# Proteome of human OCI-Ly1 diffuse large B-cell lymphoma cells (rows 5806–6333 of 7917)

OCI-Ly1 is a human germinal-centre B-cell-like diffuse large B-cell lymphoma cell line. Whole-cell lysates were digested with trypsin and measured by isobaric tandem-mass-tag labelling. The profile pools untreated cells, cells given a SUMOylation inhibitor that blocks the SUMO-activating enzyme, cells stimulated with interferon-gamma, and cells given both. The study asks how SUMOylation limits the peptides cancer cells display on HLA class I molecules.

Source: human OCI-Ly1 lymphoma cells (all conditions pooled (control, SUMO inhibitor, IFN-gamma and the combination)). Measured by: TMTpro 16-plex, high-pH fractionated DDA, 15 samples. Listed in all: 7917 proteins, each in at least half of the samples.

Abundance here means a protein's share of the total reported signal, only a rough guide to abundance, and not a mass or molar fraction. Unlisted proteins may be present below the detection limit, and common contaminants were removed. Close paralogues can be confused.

• WDR73 — 25 ppm
• EXOSC4 — 25 ppm
• MTRF1 — 25 ppm
• ANAPC10 — 25 ppm
• ASB6 — 25 ppm
• WDR47 — 25 ppm
• ATG4A — 25 ppm
• TTC14 — 25 ppm
• ALKBH1 — 25 ppm
• TADA1 — 25 ppm
• MFNG — 25 ppm
• TAB2 — 25 ppm
• NCBP2 — 25 ppm
• ING2 — 24 ppm
• AGFG2 — 24 ppm
• PPP1R11 — 24 ppm
• TLR9 — 24 ppm
• FOXN3 — 24 ppm
• PHPT1 — 24 ppm
• CENPP — 24 ppm
• SLC25A46 — 24 ppm
• MRPL54 — 24 ppm
• DECR2 — 24 ppm
• DENND1C — 24 ppm
• RCN2 — 24 ppm
• BDP1 — 24 ppm
• PIAS2 — 24 ppm
• CHKA — 24 ppm
• HSPBAP1 — 24 ppm
• TRAF3IP3 — 24 ppm
• KAT5 — 24 ppm
• RSAD2 — 24 ppm
• IFT22 — 24 ppm
• MRPS28 — 24 ppm
• RPL22L1 — 24 ppm
• GPBP1L1 — 24 ppm
• GEN1 — 24 ppm
• ZNF142 — 24 ppm
• PLXNA1 — 24 ppm
• ITPR1 — 24 ppm
• PTDSS1 — 24 ppm
• GID4 — 24 ppm
• OGFOD3 — 24 ppm
• SINHCAF — 24 ppm
• TRMT11 — 24 ppm
• WIPI1 — 24 ppm
• FBXL12 — 24 ppm
• TADA3 — 24 ppm
• ZNF581 — 24 ppm
• CCDC28A — 24 ppm
• COX7C — 24 ppm
• CD83 — 24 ppm
• CYTH1 — 24 ppm
• RCBTB2 — 24 ppm
• TCL1B — 24 ppm
• CCHCR1 — 24 ppm
• SERINC1 — 24 ppm
• FARP2 — 24 ppm
• UQCC3 — 24 ppm
• ZNF277 — 24 ppm
• MARCHF5 — 24 ppm
• ARPP19 — 24 ppm
• SKIL — 24 ppm
• FANCF — 24 ppm
• DIPK1A — 24 ppm
• PDSS1 — 24 ppm
• UBE2F — 24 ppm
• CUSTOS — 24 ppm
• FAM204A — 23 ppm
• NUS1 — 23 ppm
• POLH — 23 ppm
• MED13L — 23 ppm
• TAF5L — 23 ppm
• RNF139 — 23 ppm
• SEPSECS — 23 ppm
• ZNG1B/ZNG1A/ZNG1C — 23 ppm
• GABARAP — 23 ppm
• LCLAT1 — 23 ppm
• RWDD4 — 23 ppm
• TLN2 — 23 ppm
• IRF4 — 23 ppm
• RNF167 — 23 ppm
• MYDGF — 23 ppm
• CDK10 — 23 ppm
• MAPKAP1 — 23 ppm
• GRAMD1A — 23 ppm
• NDUFAF3 — 23 ppm
• DCBLD1 — 23 ppm
• ZNF227 — 23 ppm
• CIAO2A — 23 ppm
• PDZD8 — 23 ppm
• MCRS1 — 23 ppm
• RPS27 — 23 ppm
• KCTD18 — 23 ppm
• XYLT1 — 23 ppm
• SOS2 — 23 ppm
• KIAA0753 — 23 ppm
• WASL — 23 ppm
• ZNF141 — 23 ppm
• SDHAF2 — 23 ppm
• KBTBD7 — 23 ppm
• MRPS14 — 23 ppm
• CD53 — 23 ppm
• ABHD3 — 23 ppm
• METTL8 — 23 ppm
• CDC25B — 23 ppm
• SGSM3 — 23 ppm
• MRPL57 — 23 ppm
• PIGK — 23 ppm
• RNF170 — 23 ppm
• NEMP1 — 23 ppm
• ZNF865 — 23 ppm
• TBC1D31 — 23 ppm
• MYH14 — 23 ppm
• ELL3 — 23 ppm
• FTSJ1 — 23 ppm
• ANKRD40 — 23 ppm
• CCNE2 — 23 ppm
• HLCS — 23 ppm
• GINS2 — 23 ppm
• DUSP12 — 23 ppm
• NUGGC — 23 ppm
• MRPL28 — 23 ppm
• DNAL1 — 23 ppm
• TRAPPC2L — 23 ppm
• PABIR1 — 23 ppm
• MS4A1 — 23 ppm
• LSM12 — 23 ppm
• NFKBIA — 23 ppm
• KCTD5 — 22 ppm
• DEAF1 — 22 ppm
• TDRKH — 22 ppm
• OIP5 — 22 ppm
• DERL2 — 22 ppm
• IRS1 — 22 ppm
• SLC25A33 — 22 ppm
• MEX3C — 22 ppm
• UBE2A — 22 ppm
• NUDT2 — 22 ppm
• RUNDC1 — 22 ppm
• TSSC4 — 22 ppm
• SZRD1 — 22 ppm
• PPP2R2D — 22 ppm
• SMPD1 — 22 ppm
• RNF135 — 22 ppm
• CAMLG — 22 ppm
• LLGL1 — 22 ppm
• CCDC32 — 22 ppm
• MPZL1 — 22 ppm
• ARID5B — 22 ppm
• AGO1 — 22 ppm
• POTEE/POTEF — 22 ppm
• TUFT1 — 22 ppm
• KLHL21 — 22 ppm
• DESI2 — 22 ppm
• ANXA4 — 22 ppm
• PTPRCAP — 22 ppm
• LMBR1 — 22 ppm
• ARL6 — 22 ppm
• BCDIN3D — 22 ppm
• MAPKAPK5 — 22 ppm
• SNAPC2 — 22 ppm
• ZNF428 — 22 ppm
• TNFSF9 — 22 ppm
• MLST8 — 22 ppm
• ZFAND1 — 22 ppm
• LIAT1 — 22 ppm
• POP4 — 22 ppm
• PABIR2 — 22 ppm
• CHRAC1 — 22 ppm
• ENTPD4 — 22 ppm
• PRAF2 — 22 ppm
• STXBP5 — 22 ppm
• COL1A2 — 22 ppm
• FRG2B/FRG2 — 22 ppm
• R3HDM2 — 22 ppm
• VAMP8 — 22 ppm
• ZFAND2B — 22 ppm
• HOMEZ — 22 ppm
• FER — 22 ppm
• BUD23 — 22 ppm
• MAN1A2 — 22 ppm
• CENATAC — 22 ppm
• MIGA2 — 22 ppm
• TRAPPC1 — 22 ppm
• EIF2AK1 — 22 ppm
• NAF1 — 22 ppm
• VEZT — 22 ppm
• HIF1AN — 22 ppm
• MEAK7 — 22 ppm
• THAP4 — 22 ppm
• DEPDC1B — 22 ppm
• MRNIP — 22 ppm
• TOMM20 — 22 ppm
• FRMD8 — 22 ppm
• ICE1 — 22 ppm
• OSER1 — 22 ppm
• PIGN — 22 ppm
• ZNF579 — 22 ppm
• TMEM205 — 22 ppm
• DUSP22 — 22 ppm
• GLIPR1 — 22 ppm
• GK5 — 22 ppm
• MTERF1 — 22 ppm
• CCDC127 — 22 ppm
• RTEL1 — 22 ppm
• CD70 — 21 ppm
• HLA-E — 21 ppm
• S100A11 — 21 ppm
• TLE5 — 21 ppm
• MKNK1 — 21 ppm
• ENO2 — 21 ppm
• FAIM — 21 ppm
• ACY3 — 21 ppm
• GABPB1 — 21 ppm
• TC2N — 21 ppm
• GOLT1B — 21 ppm
• TMEM135 — 21 ppm
• EOGT — 21 ppm
• ARL13B — 21 ppm
• CD86 — 21 ppm
• FAS — 21 ppm
• SLC25A40 — 21 ppm
• SRRD — 21 ppm
• PHLDB3 — 21 ppm
• ZNF672 — 21 ppm
• CHPF2 — 21 ppm
• DNAJC5 — 21 ppm
• ARK2N — 21 ppm
• TMX4 — 21 ppm
• FUCA1 — 21 ppm
• RFWD3 — 21 ppm
• DCAF10 — 21 ppm
• DSP — 21 ppm
• TMSB4X — 21 ppm
• PARP16 — 21 ppm
• TMEM87B — 21 ppm
• TENT2 — 21 ppm
• RETREG2 — 21 ppm
• TMEM181 — 21 ppm
• ACP6 — 21 ppm
• IFT81 — 21 ppm
• CTC1 — 21 ppm
• MED9 — 21 ppm
• ZNF507 — 21 ppm
• ALG6 — 21 ppm
• P4HTM — 21 ppm
• PLP2 — 21 ppm
• SRP19 — 21 ppm
• TOR4A — 21 ppm
• C14orf119 — 21 ppm
• TIMM21 — 21 ppm
• PODXL2 — 21 ppm
• SPAG1 — 21 ppm
• LSM2 — 21 ppm
• PKMYT1 — 21 ppm
• GCNT1 — 21 ppm
• MLXIP — 21 ppm
• F8A1 — 21 ppm
• POLM — 21 ppm
• TRIM59 — 21 ppm
• ITGB7 — 21 ppm
• CDIN1 — 21 ppm
• E2F3 — 21 ppm
• HCFC2 — 21 ppm
• PPP1R12B — 21 ppm
• RNF166 — 21 ppm
• OTUD7B — 21 ppm
• LAMTOR4 — 21 ppm
• TRAF6 — 21 ppm
• MFGE8 — 21 ppm
• GNB2L1 — 21 ppm
• TM2D3 — 21 ppm
• RHBDD2 — 21 ppm
• PPP2R3C — 21 ppm
• ALG3 — 21 ppm
• TBC1D22B — 21 ppm
• VTI1B — 21 ppm
• ELK1 — 21 ppm
• SDHC — 21 ppm
• TSC22D2 — 21 ppm
• FAM118B — 20 ppm
• TMEM168 — 20 ppm
• GATM — 20 ppm
• PAN2 — 20 ppm
• ELMOD2 — 20 ppm
• PTPMT1 — 20 ppm
• E2F7 — 20 ppm
• MCPH1 — 20 ppm
• ZMYM1 — 20 ppm
• ENTR1 — 20 ppm
• RC3H1 — 20 ppm
• DCTD — 20 ppm
• TRIM44 — 20 ppm
• IFT56 — 20 ppm
• ASXL1 — 20 ppm
• WDTC1 — 20 ppm
• MRPL16 — 20 ppm
• C1orf50 — 20 ppm
• UBOX5 — 20 ppm
• GMEB2 — 20 ppm
• SLC30A6 — 20 ppm
• GPANK1 — 20 ppm
• SNAPC1 — 20 ppm
• TRAK1 — 20 ppm
• ANKRD16 — 20 ppm
• C2orf69 — 20 ppm
• ZNF768 — 20 ppm
• PTOV1 — 20 ppm
• SMC1B — 20 ppm
• RALGAPA2 — 20 ppm
• IP6K1 — 20 ppm
• C2CD2L — 20 ppm
• HIPK1 — 20 ppm
• GXYLT1 — 20 ppm
• CENPL — 20 ppm
• RNF123 — 20 ppm
• GTF2A2 — 20 ppm
• CCDC71L — 20 ppm
• AMD1 — 20 ppm
• LIN52 — 20 ppm
• FCF1 — 20 ppm
• ANXA2/ANXA2P2 — 20 ppm
• COQ7 — 20 ppm
• ZCRB1 — 20 ppm
• KLHL24 — 20 ppm
• MKNK2 — 20 ppm
• ALDH1B1 — 20 ppm
• SLC1A3 — 20 ppm
• ZCCHC17 — 20 ppm
• TAF4B — 20 ppm
• TAF1C — 20 ppm
• KIAA1191 — 20 ppm
• HEMK2 — 20 ppm
• ABRACL — 20 ppm
• MUC19 — 20 ppm
• POMK — 20 ppm
• EZH1 — 20 ppm
• PKNOX1 — 20 ppm
• ZNF16 — 20 ppm
• PTMS — 20 ppm
• SMG9 — 20 ppm
• STX17 — 20 ppm
• BET1L — 20 ppm
• CTNNAL1 — 20 ppm
• MED31 — 20 ppm
• GTPBP8 — 20 ppm
• MRM2 — 20 ppm
• POLI — 20 ppm
• UBXN2B — 19 ppm
• DR1 — 19 ppm
• R3HCC1 — 19 ppm
• SNX10 — 19 ppm
• POP7 — 19 ppm
• GFOD2 — 19 ppm
• ZDHHC17 — 19 ppm
• SLC25A32 — 19 ppm
• AOX1 — 19 ppm
• PTS — 19 ppm
• STK11 — 19 ppm
• UNKL — 19 ppm
• PPP1R13L — 19 ppm
• SMYD2 — 19 ppm
• TACO1 — 19 ppm
• CPTP — 19 ppm
• BPGM — 19 ppm
• FASTKD3 — 19 ppm
• UBE2G2 — 19 ppm
• DGCR2 — 19 ppm
• SNN — 19 ppm
• CAMP — 19 ppm
• SUPT7L — 19 ppm
• RNF6 — 19 ppm
• LPGAT1 — 19 ppm
• TMEM120A — 19 ppm
• VLDLR — 19 ppm
• SNX16 — 19 ppm
• POC1B — 19 ppm
• RFX5 — 19 ppm
• ATXN7L3B — 19 ppm
• ITPKC — 19 ppm
• FRA10AC1 — 19 ppm
• PSMG4 — 19 ppm
• NAA38 — 19 ppm
• PHC1 — 19 ppm
• NAP1L5 — 19 ppm
• SLC35E3 — 19 ppm
• FBXL19 — 19 ppm
• CYBC1 — 19 ppm
• DOT1L — 19 ppm
• CENPM — 19 ppm
• MLLT3 — 19 ppm
• SELENOT — 19 ppm
• ASTE1 — 19 ppm
• GCSAM — 19 ppm
• TMEM222 — 19 ppm
• GTF2H5 — 19 ppm
• DYNC2I2 — 19 ppm
• EMC6 — 19 ppm
• ZNF274 — 19 ppm
• OXNAD1 — 19 ppm
• SNX25 — 19 ppm
• MARCHF6 — 19 ppm
• LPCAT4 — 19 ppm
• METTL5 — 19 ppm
• MFSD1 — 19 ppm
• GPR108 — 19 ppm
• TPRG1L — 19 ppm
• CCNL1 — 18 ppm
• CCDC82 — 18 ppm
• COA5 — 18 ppm
• TMEM11 — 18 ppm
• HYCC1 — 18 ppm
• PALB2 — 18 ppm
• ZNF691 — 18 ppm
• RELL1 — 18 ppm
• KLHL8 — 18 ppm
• ARL8B — 18 ppm
• MON1B — 18 ppm
• CUL9 — 18 ppm
• TRAF3IP2 — 18 ppm
• ID3 — 18 ppm
• EDEM1 — 18 ppm
• CISD3 — 18 ppm
• TBC1D20 — 18 ppm
• GTPBP2 — 18 ppm
• LGALSL — 18 ppm
• EVI2A — 18 ppm
• NLRP7 — 18 ppm
• EHD3 — 18 ppm
• TSTD2 — 18 ppm
• SAMSN1 — 18 ppm
• PXMP4 — 18 ppm
• CERS2 — 18 ppm
• DNAJC1 — 18 ppm
• PLS3 — 18 ppm
• SREBF2 — 18 ppm
• DGUOK — 18 ppm
• RITA1 — 18 ppm
• SNAPC3 — 18 ppm
• LRRC45 — 18 ppm
• STRADA — 18 ppm
• FOXJ3 — 18 ppm
• SLC43A3 — 18 ppm
• MTCL2 — 18 ppm
• ARHGEF39 — 18 ppm
• HACD4 — 18 ppm
• MAP2K5 — 18 ppm
• RMI2 — 18 ppm
• CCDC61 — 18 ppm
• MAPK7 — 18 ppm
• CENPK — 18 ppm
• SEL1L3 — 18 ppm
• SLC20A2 — 18 ppm
• TOM1L2 — 18 ppm
• B4GALT7 — 18 ppm
• ZFAND6 — 18 ppm
• PUSL1 — 18 ppm
• WRAP53 — 18 ppm
• GET1 — 18 ppm
• DHRS11 — 18 ppm
• SLC35F6 — 18 ppm
• TRAF3 — 18 ppm
• CDK2AP1/CDK2AP2 — 18 ppm
• CBX6 — 18 ppm
• AEBP2 — 18 ppm
• HGSNAT — 18 ppm
• ZNF184 — 18 ppm
• NKAPD1 — 18 ppm
• JTB — 18 ppm
• NOCT — 18 ppm
• TMEM245 — 18 ppm
• TAF9B — 18 ppm
• KXD1 — 18 ppm
• SLC30A7 — 18 ppm
• TSR3 — 18 ppm
• KHDRBS3 — 18 ppm
• KDM5D — 18 ppm
• TAPT1 — 18 ppm
• PET100 — 18 ppm
• SGMS1 — 18 ppm
• LRRC20 — 18 ppm
• ZSCAN26 — 18 ppm
• ZDHHC20 — 18 ppm
• PPP2CB — 18 ppm
• HMGXB3 — 18 ppm
• BDH2 — 18 ppm
• ZNF131 — 18 ppm
• FAM86B2/EEF2KMT/FAM86B1/… — 18 ppm
• GATAD1 — 18 ppm
• ITFG2 — 18 ppm
• DLG3 — 18 ppm
• ZFP64 — 18 ppm
• NMRK1 — 18 ppm
• NCR3LG1 — 18 ppm
• ATOX1 — 18 ppm
• FOXM1 — 18 ppm
• CCNL2 — 18 ppm
• TMCO1 — 17 ppm
• C6orf89 — 17 ppm
• POLR3H — 17 ppm
• RELT — 17 ppm
• ZSCAN25 — 17 ppm
• KLHL9/KLHL13 — 17 ppm
• UBE2D1 — 17 ppm
• ATAT1 — 17 ppm
• ABHD17B — 17 ppm
• CAMSAP2 — 17 ppm
• MARCHF7 — 17 ppm
• CDC42SE1 — 17 ppm
• TM7SF2 — 17 ppm
• TCF19 — 17 ppm
• PTPN7 — 17 ppm
• UBE2Q2 — 17 ppm
• VAMP4 — 17 ppm
• ARMCX5 — 17 ppm
• TTLL4 — 17 ppm
• ZNF407 — 17 ppm
• ENGASE — 17 ppm
• ZMAT5 — 17 ppm
• ZNF22 — 17 ppm
• PRIMPOL — 17 ppm
• KLF12 — 17 ppm
• TMEM70 — 17 ppm
• ZNF8 — 17 ppm
• MRPL55 — 17 ppm
• TMEM230 — 17 ppm
• DEPDC5 — 17 ppm